Schizosaccharomyces pombe msy1 Mechanosensitive ion channel protein Msy1

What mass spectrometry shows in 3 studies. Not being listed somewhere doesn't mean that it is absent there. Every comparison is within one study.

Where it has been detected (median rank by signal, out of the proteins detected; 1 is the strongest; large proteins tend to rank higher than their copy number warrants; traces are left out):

cultured cells | rank 2300 of 3600 (1 study)

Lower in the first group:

Schizosaccharomyces pombe whole-cell lysates | phosphate-free medium for 24 h vs before starvation | 2.3-fold
culture medium of Schizosaccharomyces pombe cells grown in defined synthetic medium for 12 h | phosphate starvation for 12 h vs phosphate-replete medium | 2.2-fold (n=3)